fimW – Cyclic-di-GMP receptor FimW, Pseudomonas aeruginosa

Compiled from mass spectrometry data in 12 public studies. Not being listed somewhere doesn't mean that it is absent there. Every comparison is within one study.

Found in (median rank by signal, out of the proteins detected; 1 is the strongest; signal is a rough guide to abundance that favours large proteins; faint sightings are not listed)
- cultured cells (Pseudomonas aeruginosa with Pseudomonas phage WCHPA-P1)	rank 600 of 3400 (1 study)
- cultured cells	rank 1200 of 2800 (11 studies, middle half 1100 to 1200)
- cultured cells (Pseudomonas aeruginosa with Pseudomonas phage phiKZ)	rank 1300 of 3300 (1 study)
- intracellular in epithelial cells (Pseudomonas aeruginosa with Homo sapiens)	rank 2200 of 4200 (1 study)